Homo sapiens Lysosomal protective protein (CTSA) (entries 1 to 269 of 1077)

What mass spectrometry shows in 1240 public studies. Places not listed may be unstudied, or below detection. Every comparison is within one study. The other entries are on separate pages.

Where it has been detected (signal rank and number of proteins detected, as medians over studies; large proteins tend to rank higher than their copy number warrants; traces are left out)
- retinal pigment epithelium  rank 220 of 7100 (1 study)
- stratum corneum  rank 170 of 3500 (1 study)
- dermal interstitial fluid  rank 140 of 1300 (1 study)
- sweat  rank 120 of 920 (2 studies, 120 to 130)
- circulating osteoprogenitor cells  rank 250 of 2900 (1 study)
- fibroblasts (Homo sapiens with Human betaherpesvirus 5)  rank 390 of 6900 (1 study)
- cultured adipocytes  rank 400 of 6000 (1 study)
- HFFF2 cells  rank 420 of 6700 (1 study)
- iPSC-derived retinal pigment epithelium  rank 470 of 7600 (1 study)
- MNT-1 cells  rank 420 of 5800 (2 studies, 200 to 640)
- iPSC-derived microglia  rank 400 of 4800 (4 studies, 88 to 1000)
- AGS cells  rank 440 of 5300 (3 studies, 430 to 2200)
- induced hepatocytes  rank 470 of 5900 (1 study)
- RCC4 cells  rank 490 of 6300 (1 study)
- endothelial colony forming cells  rank 570 of 8300 (1 study)
- HMC3 cells  rank 580 of 8100 (2 studies, 540 to 610)
- testicular peritubular cells  rank 330 of 2600 (2 studies, 300 to 360)
- dermal fibroblasts  rank 490 of 5300 (10 studies, middle half 400 to 1300)
- microglia  rank 590 of 7200 (1 study)
- astrocytes (Homo sapiens with Human immunodeficiency virus 1 with Severe acute respiratory syndrome coronavirus 2)  rank 520 of 5600 (1 study)
- low-density neutrophils  rank 400 of 3200 (1 study)
- HFF-1 cells (Homo sapiens with Monkeypox virus)  rank 390 of 3000 (1 study)
- C3A cells  rank 420 of 3400 (1 study)
- mesangial cells  rank 600 of 6800 (1 study)
- OCI cells  rank 390 of 2900 (1 study)
- granulosa cells  rank 470 of 4000 (4 studies, 350 to 1000)
- urine  rank 230 of 900 (13 studies, middle half 200 to 300)
- pancreatic β-like cell spheroids  rank 370 of 2400 (1 study)
- pancreatic duct-like organoids  rank 560 of 5200 (2 studies, 310 to 810)
- astrocytes (Homo sapiens with Severe acute respiratory syndrome coronavirus 2)  rank 590 of 5600 (1 study)
- medulla-derived Silk-Ovarioids  rank 190 of 580 (1 study)
- differentiated neurons  rank 460 of 3200 (1 study)
- peripheral blood AML blasts  rank 600 of 5500 (1 study)
- HFFF2 cells (Homo sapiens with Human betaherpesvirus 5)  rank 670 of 6800 (1 study)
- HFF-1 cells  rank 560 of 4700 (4 studies, 400 to 1000)
- SK-BR-3 cells  rank 620 of 5600 (3 studies, 440 to 740)
- lentoid bodies  rank 780 of 8700 (1 study)
- low-grade serous ovarian carcinoma cell lines  rank 620 of 5500 (1 study)
- proximal tubular epithelial cells  rank 690 of 6400 (1 study)
- ReN-derived astrocytes  rank 420 of 2300 (1 study)
- organotypic epidermis  rank 720 of 6700 (1 study)
- hepatic stellate cells  rank 710 of 6400 (1 study)
- monocyte-derived macrophages  rank 550 of 3900 (10 studies, middle half 380 to 870)
- pericytes  rank 720 of 6500 (1 study)
- cortex-derived Silk-Ovarioids  rank 220 of 580 (1 study)
- iPSC-derived endothelial cells  rank 750 of 6700 (1 study)
- IMR-90 cells  rank 790 of 7500 (1 study)
- EA.hy926 cells  rank 820 of 7900 (2 studies, 760 to 870)
- hepatocyte-like cells  rank 530 of 3300 (1 study)
- cardiac fibroblasts  rank 530 of 3200 (2 studies, 450 to 600)
- pancreatic stellate cells  rank 490 of 2800 (2 studies, 460 to 520)
- Caco-2 cells  rank 660 of 4900 (6 studies, 280 to 1100)
- blood outgrowth endothelial cells  rank 860 of 8300 (1 study)
- pericytes (Homo sapiens with Severe acute respiratory syndrome coronavirus 2)  rank 800 of 6500 (1 study)
- KGN cells  rank 640 of 4100 (3 studies, 520 to 650)
- pericytes (Homo sapiens with Human immunodeficiency virus 1 with Severe acute respiratory syndrome coronavirus 2)  rank 820 of 6500 (1 study)
- arterial media  rank 270 of 670 (1 study)
- coronary artery smooth muscle cells  rank 630 of 3600 (2 studies, 460 to 800)
- OMM2.3 cells  rank 600 of 3300 (1 study)
- tumor-associated macrophages  rank 720 of 4700 (2 studies, 420 to 1000)
- kidney tubulointerstitium  rank 870 of 6800 (1 study)
- skin mast cells  rank 580 of 2900 (1 study)
- iPSC-derived macrophages  rank 720 of 4500 (4 studies, 270 to 1200)
- neutrophils  rank 580 of 2900 (5 studies, 210 to 1000)
- pancreatic cancer cell lines  rank 640 of 3500 (1 study)
- blood neutrophils  rank 670 of 3800 (9 studies, middle half 430 to 930)
- MDA-MB-435 cells  rank 490 of 2000 (1 study)
- adrenal gland  rank 870 of 6300 (3 studies, 500 to 1600)
- foreskin fibroblasts  rank 600 of 3000 (3 studies, 470 to 790)
- cardiac endothelial cells  rank 1000 of 8400 (1 study)
- nasal epithelium ALI culture  rank 720 of 4300 (1 study)
- adrenal medulla  rank 550 of 2400 (1 study)
- HepG2 cells  rank 870 of 6000 (20 studies, middle half 740 to 1100)
- kidney endothelial cells  rank 1000 of 8500 (1 study)
- iPSC-derived astrocytes (Homo sapiens with JC polyomavirus)  rank 980 of 7600 (1 study)
- platelets  rank 630 of 3100 (7 studies, 410 to 1200)
- SK-MEL-2 cells  rank 920 of 6600 (1 study)
- liver endothelial cells  rank 1000 of 8400 (1 study)
- bone marrow mesenchymal stromal cells  rank 800 of 4800 (2 studies, 510 to 1100)
- T47D cells  rank 750 of 4300 (8 studies, middle half 520 to 930)
- bone marrow-derived mesenchymal stromal cells  rank 300 of 650 (1 study)
- intracranial artery  rank 240 of 420 (1 study)
- aqueous humor  rank 380 of 1100 (3 studies, 260 to 670)
- adipose tissue mast cells  rank 640 of 3000 (1 study)
- peripheral blood leukemia cells  rank 880 of 5600 (3 studies, 680 to 1100)
- TT cells  rank 1100 of 8100 (1 study)
- kidney cortex  rank 820 of 4600 (2 studies, 620 to 1000)
- DKFZ-BT66 cells  rank 910 of 5700 (1 study)
- transplanted colon organoids  rank 990 of 6700 (1 study)
- GAMG cells  rank 1000 of 7000 (2 studies, 420 to 1600)
- Tig120 fibroblasts  rank 710 of 3500 (1 study)
- lung endothelial cells  rank 1100 of 8500 (1 study)
- skin fibroblasts  rank 780 of 4100 (9 studies, middle half 620 to 1600)
- H1299 cells  rank 1000 of 7300 (3 studies, 300 to 3800)
- fibroblasts  rank 930 of 5700 (6 studies, 450 to 2600)
- liver sinusoidal endothelial cells  rank 1000 of 6800 (1 study)
- dental pulp stem cells  rank 820 of 4400 (1 study)
- HepAD38 cells  rank 830 of 4400 (1 study)
- SF188 cells  rank 660 of 2800 (1 study)
- LX-2 cells  rank 1100 of 7300 (2 studies, 910 to 1200)
- N/TERT-1 keratinocytes  rank 1100 of 6900 (1 study)
- nasal epithelium ALI culture (Homo sapiens with Severe acute respiratory syndrome coronavirus 2)  rank 840 of 4300 (1 study)
- U251 cells  rank 1000 of 6600 (2 studies, 650 to 1400)
- vitreous humor  rank 310 of 600 (2 studies, 270 to 360)
- ARPE-19 cells  rank 1000 of 6600 (2 studies, 800 to 1300)
- WM239A cells  rank 1100 of 7200 (1 study)
- endometrial stromal cells  rank 460 of 1300 (1 study)
- OMM2.5 cells  rank 750 of 3400 (1 study)
- iPSC-derived astrocytes  rank 1100 of 6800 (4 studies, 130 to 2100)
- LS1034 cells  rank 1200 of 7900 (1 study)
- SK-MEL-28 cells  rank 1100 of 7000 (2 studies, 980 to 1300)
- meibomian gland carcinoma cells  rank 820 of 3800 (1 study)
- macrophages  rank 810 of 3600 (2 studies, 440 to 1200)
- HFFF-TERT fibroblasts  rank 1100 of 6900 (2 studies, 1100 to 1200)
- Huh7 cells  rank 1200 of 7300 (10 studies, middle half 1100 to 1700)
- blood platelets  rank 600 of 1900 (3 studies, 400 to 640)
- synovial fibroblasts  rank 870 of 4100 (2 studies, 280 to 1500)
- pancreatic neuroendocrine neoplasm  rank 1100 of 7000 (1 study)
- Caco-2 cells (Homo sapiens with Severe acute respiratory syndrome coronavirus 2)  rank 970 of 5100 (4 studies, 860 to 1100)
- hTERT-BJ-5ta fibroblasts  rank 660 of 2300 (1 study)
- kidney tubular epithelial cells  rank 1300 of 9200 (1 study)
- AML blasts  rank 1000 of 5800 (2 studies, 870 to 1200)
- endometrium  rank 870 of 4000 (1 study)
- WI-38 cells  rank 700 of 2500 (1 study)
- podocytes  rank 720 of 2700 (2 studies, 670 to 770)
- HSMM-C3 cells  rank 900 of 4100 (1 study)
- HFF-1 cells (Homo sapiens with Human betaherpesvirus 5)  rank 1000 of 5100 (1 study)
- HUVEC  rank 1100 of 6000 (7 studies, 440 to 1600)
- acute myeloid leukemia cells  rank 930 of 4300 (1 study)
- colon goblet cells  rank 1200 of 6800 (1 study)
- 3D intestinal model  rank 470 of 1100 (1 study)
- Calu-3 cells  rank 1200 of 7400 (2 studies, 720 to 1800)
- MDA-MB-415 cells  rank 920 of 4000 (1 study)
- bone marrow stromal cells  rank 770 of 2800 (2 studies, 760 to 780)
- valve interstitial cells  rank 1300 of 7600 (1 study)
- peripheral blood leukocytes  rank 930 of 4100 (1 study)
- brain endothelial cells  rank 1300 of 8500 (1 study)
- KM12SM cells  rank 1200 of 6700 (1 study)
- skeletal muscle myotubes  rank 860 of 3400 (2 studies, 660 to 1100)
- SW1463 cells  rank 1400 of 8600 (1 study)
- C-28/I2 cells  rank 910 of 3800 (1 study)
- SK-N-SH cells  rank 850 of 3300 (1 study)
- gastric cancer cell lines  rank 1300 of 7500 (1 study)
- HFFF-TERT fibroblasts (Homo sapiens with Human betaherpesvirus 5)  rank 1200 of 7000 (2 studies, 1100 to 1400)
- SU.86.86 cells  rank 1300 of 7900 (1 study)
- osteoblasts  rank 1300 of 7100 (1 study)
- liver metastasis  rank 1300 of 7000 (1 study)
- blood plasma  rank 420 of 780 (2 studies, 210 to 630)
- BLM cells  rank 1300 of 7700 (1 study)
- Huh7 cells (Homo sapiens with Severe acute respiratory syndrome coronavirus 2)  rank 1200 of 5900 (2 studies, 1100 to 1200)
- LGG275 astrocytoma cells  rank 1100 of 5300 (1 study)
- CD8+ T cell clones  rank 810 of 2800 (1 study)
- 3D intestinal model (Homo sapiens with Entamoeba histolytica)  rank 540 of 1200 (1 study)
- CuFi-5 cells  rank 940 of 3700 (1 study)
- HCA2 fibroblasts  rank 690 of 2000 (1 study)
- MM.1S cells  rank 1200 of 5900 (7 studies, 640 to 3800)
- Mono-Mac-6 cells  rank 1200 of 6000 (1 study)
- NCI-H2030 cells  rank 1200 of 5600 (2 studies, 860 to 1500)
- melanoma  rank 1300 of 7300 (3 studies, 840 to 2200)
- inner limiting membrane  rank 410 of 670 (1 study)
- bone marrow mesenchymal stem cells  rank 1000 of 4000 (3 studies, 450 to 2400)
- SK-MEL-147 cells  rank 1400 of 8000 (1 study)
- ascending colon  rank 760 of 2300 (1 study)
- SK-MEL-239 cells  rank 1100 of 4700 (1 study)
- bone marrow mesenchymal progenitor cells  rank 950 of 3500 (1 study)
- myotubes  rank 810 of 2500 (3 studies, 760 to 870)
- HFFF-TERT fibroblasts (Homo sapiens with Vaccinia virus)  rank 1400 of 6900 (2 studies, 1100 to 1600)
- HepaRG cells  rank 760 of 2200 (3 studies, 610 to 780)
- seminal plasma  rank 460 of 780 (1 study)
- kidney  rank 900 of 3000 (9 studies, middle half 760 to 1200)
- amniotic fluid cells  rank 690 of 1800 (3 studies, 650 to 750)
- SNU-475 cells  rank 530 of 1000 (1 study)
- blastocyst  rank 1300 of 5800 (1 study)
- pancreatic tumor  rank 1400 of 7600 (3 studies, 870 to 1900)
- RPE1 cells  rank 920 of 3000 (5 studies, 460 to 1300)
- adipose-derived stem cells  rank 920 of 3100 (1 study)
- bone marrow  rank 1000 of 3800 (2 studies, 720 to 1300)
- MRC-5 cells  rank 820 of 2400 (2 studies, 790 to 840)
- myospheres  rank 830 of 2500 (1 study)
- NCI-H1975 cells  rank 1200 of 5500 (2 studies, 1100 to 1400)
- glioblastoma stem cells  rank 980 of 3400 (1 study)
- Flp-In T-REx 293 cells  rank 1500 of 8300 (1 study)
- AML cells  rank 1300 of 6000 (3 studies, 680 to 2200)
- aortic endothelial cells  rank 1300 of 6100 (2 studies, 1200 to 1400)
- U-87 MG cells  rank 1200 of 5200 (4 studies, 960 to 1400)
- AC16 cells  rank 1400 of 6500 (2 studies, 1300 to 1500)
- bone marrow stromal stem cells  rank 1000 of 3700 (1 study)
- ACH-3P cells  rank 870 of 2600 (1 study)
- KM12C cells  rank 1400 of 6800 (1 study)
- RD cells  rank 1500 of 7700 (2 studies, 1100 to 1900)
- glioma stem cells  rank 1500 of 7000 (3 studies, 1200 to 1900)
- Ewing sarcoma cells  rank 1500 of 7300 (1 study)
- HT-1080 cells  rank 1200 of 5000 (5 studies, 700 to 2700)
- epithelium overlying fibroblastic foci  rank 880 of 2500 (1 study)
- BT12 cells  rank 860 of 2400 (1 study)
- HFE145 cells  rank 860 of 2400 (1 study)
- neuroepithelial stem cells  rank 1000 of 3200 (1 study)
- hepatocyte spheroids  rank 1000 of 3200 (3 studies, 690 to 1400)
- SaOS-2 cells  rank 1300 of 5400 (2 studies, 290 to 2300)
- air-liquid interface bronchial epithelial cultures (Homo sapiens with Rhinovirus C)  rank 780 of 1900 (1 study)
- oral squamous cell carcinoma tissue  rank 740 of 1700 (1 study)
- intestinal epithelial cell monolayers  rank 1300 of 5500 (1 study)
- NCH82 cells  rank 910 of 2600 (1 study)
- T24 cells  rank 980 of 3000 (3 studies, 600 to 1300)
- colon mucosa  rank 1100 of 3700 (4 studies, 790 to 1700)
- mesenchymal stem cells  rank 1300 of 4800 (4 studies, 480 to 2800)
- Calu-3 cells (Homo sapiens with Severe acute respiratory syndrome coronavirus 2)  rank 1600 of 7400 (4 studies, 1200 to 1700)
- liver microtissues  rank 660 of 1300 (1 study)
- NB1 cells  rank 1700 of 8300 (2 studies, 1200 to 2200)
- HCCLM3 cells  rank 1400 of 5800 (1 study)
- Hs 578T cells  rank 1400 of 5600 (2 studies, 1300 to 1400)
- MCF7 and T47D cells  rank 1600 of 7400 (1 study)
- ileum  rank 1100 of 3500 (1 study)
- HMEC-1 cells  rank 1100 of 3300 (1 study)
- cardiac organoids  rank 1300 of 5200 (2 studies, 1200 to 1500)
- Panc-1 cells  rank 1400 of 5600 (8 studies, middle half 1100 to 1500)
- HPAF-II cells  rank 960 of 2700 (3 studies, 740 to 1000)
- uterine fluid  rank 910 of 2400 (1 study)
- PL-21 cells  rank 1400 of 5700 (1 study)
- alveoli  rank 700 of 1400 (1 study)
- SGBS preadipocytes  rank 950 of 2600 (1 study)
- glioblastoma cells  rank 1500 of 6400 (5 studies, 560 to 4300)
- cultured cancer cells  rank 1700 of 8300 (1 study)
- umbilical vein endothelial cells  rank 1200 of 4100 (6 studies, 670 to 1400)
- Huh1 cells  rank 1400 of 5900 (2 studies)
- iPSC-derived cardiomyocytes  rank 1500 of 6000 (7 studies, 920 to 3900)
- lung adenocarcinoma cells  rank 1600 of 7100 (2 studies)
- H4 cells  rank 1400 of 5100 (1 study)
- cervical squamous cell carcinoma cells  rank 1500 of 6300 (1 study)
- colon  rank 1300 of 4300 (6 studies, 1100 to 1600)
- peripheral blood mononuclear cells  rank 1500 of 6100 (4 studies, 1200 to 1500)
- adipocytes  rank 1100 of 3000 (1 study)
- HCC1937 cells  rank 1200 of 4100 (1 study)
- EBC-1 cells  rank 1400 of 5000 (2 studies, 740 to 2000)
- colon cancer cells  rank 1500 of 6100 (1 study)
- placenta barrier model  rank 1600 of 7000 (1 study)
- enteroids  rank 1500 of 6300 (1 study)
- telencephalic organoids  rank 1500 of 5900 (1 study)
- tubulointerstitium  rank 700 of 1300 (1 study)
- cancer-associated fibroblasts  rank 1600 of 6700 (2 studies, 1000 to 2200)
- VL-17A cells  rank 1500 of 6100 (1 study)
- PANC-1 and stellate cell co-culture  rank 880 of 2000 (1 study)
- anterior lens capsule  rank 1400 of 5500 (1 study)
- AsPC-1 cells  rank 1200 of 4000 (3 studies, 890 to 1600)
- liver spheroids  rank 1200 of 3700 (2 studies, 620 to 1800)
- aortic valve  rank 1200 of 3800 (1 study)
- Hs 766T cells  rank 1000 of 2700 (1 study)
- lung microvascular endothelial cells  rank 1300 of 4600 (1 study)
- HBLAK cells  rank 980 of 2400 (1 study)
- Huh7 cells (Homo sapiens with Dengue virus)  rank 850 of 1800 (1 study)
- SK-N-SH cells (Homo sapiens with Japanese encephalitis virus)  rank 1100 of 3200 (1 study)
- epidermis of skin equivalent  rank 1200 of 3700 (1 study)
- U937 cells  rank 1500 of 5400 (6 studies, 1200 to 2800)
- HEL cells  rank 1500 of 5500 (1 study)
- MM6 cells  rank 1600 of 5900 (1 study)
- testis  rank 1500 of 5700 (1 study)
- amnion  rank 930 of 2100 (1 study)
- KYSE-270 cells  rank 1900 of 8300 (1 study)
- DKFZ-BT40 cells  rank 1500 of 5600 (1 study)
- epiretinal membrane  rank 690 of 1200 (1 study)
- HPNE cells  rank 1400 of 4900 (1 study)
- fibroblasts (Homo sapiens with human cytomegalovirus)  rank 1700 of 6600 (1 study)
- small airway  rank 1100 of 2600 (1 study)
- fibroblastic foci  rank 1100 of 2700 (1 study)
- brown adipocytes  rank 1100 of 3100 (1 study)
- vertebra bone marrow  rank 1500 of 5400 (1 study)
- 2102Ep cells  rank 1200 of 3200 (1 study)
- NCI-H838 cells  rank 1200 of 3100 (1 study)
- ovarian tumor  rank 1800 of 7300 (3 studies, 1500 to 1900)